# Whole-cell metabolites in mouse bone marrow mesenchymal stem cells under hypoxia versus normoxia

Commercial mouse bone marrow mesenchymal stem cells were cultured for seven days either in low oxygen (hypoxia) or at atmospheric oxygen (normoxia). Whole-cell extracts were then profiled by HILIC LC-MS. These cells normally live in a hypoxic niche, and culture at high oxygen is reported to impair their ability to form bone.

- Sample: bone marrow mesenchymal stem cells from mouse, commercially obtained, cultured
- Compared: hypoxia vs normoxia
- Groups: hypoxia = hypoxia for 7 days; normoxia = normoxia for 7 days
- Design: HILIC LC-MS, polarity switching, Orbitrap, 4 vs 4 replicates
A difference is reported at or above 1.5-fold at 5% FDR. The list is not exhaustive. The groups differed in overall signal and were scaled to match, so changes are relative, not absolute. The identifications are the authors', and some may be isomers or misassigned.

Of 161 compounds tested, 16 were higher and 36 lower in “hypoxia” than in “normoxia”.

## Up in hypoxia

| Compound | Fold |
| --- | --- |
| Phosphoenolpyruvic acid | 6.6-fold |
| Phosphocholine | 6.2-fold |
| ADP-ribose | 4.5-fold |
| PC 16:0_16:0 | 4-fold |
| UDP-glucose | 3.8-fold |
| Glutamine | 3.2-fold |
| UMP | 3.2-fold |
| AMP | 2.9-fold |
| Phosphoethanolamine | 2.9-fold |
| dTMP | 2.9-fold |
| NAD+ | 2.9-fold |
| GDP-fucose | 2.9-fold |
| Sphinganine | 2.8-fold |
| Pentose phosphate | 2.7-fold |
| 2-Phosphoglyceric acid or 3-Phosphoglyceric acid | 2.6-fold |
| Urocanic acid | 2.6-fold |

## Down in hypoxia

| Metabolite | Fold |
| --- | --- |
| 4-Imidazolone-5-propionic acid | 5-fold |
| Thiamine | 4.7-fold |
| Lactic acid | 4.4-fold |
| CAR 4:0;OH | 4.2-fold |
| Deoxyuridine | 3.8-fold |
| N-Acetylhistidine | 3.8-fold |
| Glutathione disulfide | 3.2-fold |
| Phenylacetylglycine | 2.7-fold |
| NADH | 2.7-fold |
| 4-Hydroxyphenyllactic acid | 2.6-fold |
| Betaine | 2.5-fold |
| Erythritol | 2.5-fold |
| Citric acid | 2.4-fold |
| CAR 2:0 | 2.4-fold |
| Pseudouridine | 2.3-fold |
| Allantoin | 2.2-fold |
| Creatinine | 2-fold |
| Methylhistidine | 2-fold |
| Aconitic acid | 1.9-fold |
| N-Formylmethionine | 1.9-fold |
| Kynurenine | 1.8-fold |
| Anserine | 1.8-fold |
| 5-Hydroxyindoleacetic acid | 1.8-fold |
| Targinine | 1.7-fold |
| CAR 18:0 | 1.7-fold |
| CAR 3:0 | 1.6-fold |
| Pyroglutamic acid | 1.6-fold |
| gamma-Glutamylglutamic acid | 1.6-fold |
| N-Acetylserine | 1.5-fold |
| 7-Methylguanine | 1.5-fold |
| Threonine | 1.5-fold |
| 4-Hydroxyproline | 1.5-fold |
| Citrulline | 1.5-fold |
| Homoarginine | 1.5-fold |
| Carnosine | 1.5-fold |
| Pentitol | 1.5-fold |

Under hypoxia, the glycolytic intermediates phosphoenolpyruvate and 2- or 3-phosphoglycerate are higher, and the TCA-cycle intermediates citrate and aconitate are lower. Intracellular lactate and NADH are both lower under hypoxia, while NAD+ is higher.